# Rv2799, Probable membrane protein, Mycobacterium tuberculosis

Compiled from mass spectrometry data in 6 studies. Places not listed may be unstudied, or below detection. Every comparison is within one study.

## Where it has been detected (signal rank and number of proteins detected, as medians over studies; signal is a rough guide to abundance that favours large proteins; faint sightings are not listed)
cultured cells  rank 980 of 2200 (4 studies, 560 to 1600)

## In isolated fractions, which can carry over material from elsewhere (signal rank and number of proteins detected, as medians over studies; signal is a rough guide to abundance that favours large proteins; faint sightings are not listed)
cultured cells, culture medium  rank 59 of 730 (1 study)

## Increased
acid stress pH 4.5 vs pH 6.5 — culture filtrate of Mycobacterium tuberculosis clinical isolate S169 cultures — 2.3x (n=3)

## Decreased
zinc-limited vs zinc-replete medium — Mycobacterium tuberculosis H37Rv cultures in Sauton's medium — 2.7x (n=3)
corramycin (0.125x MIC, 5 d) vs DMSO — Mycobacterium tuberculosis H37Ra cells grown in 7H9 medium with OADC — 1.7x (n=4)